DIABLO – Diablo IAP-binding mitochondrial protein in Chlorocebus sabaeus

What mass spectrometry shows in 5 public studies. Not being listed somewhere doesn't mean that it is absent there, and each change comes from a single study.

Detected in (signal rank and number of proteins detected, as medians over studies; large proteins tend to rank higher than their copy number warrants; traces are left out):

* COS-7 cells — no. 1000 of 7900 (1 study)
* Vero E6 cells (Chlorocebus sabaeus with Severe acute respiratory syndrome coronavirus 2) — no. 2300 of 4300 (4 studies, 930 to 3300)
* Vero E6 cells — no. 2800 of 5100 (2 studies, 2200 to 3400)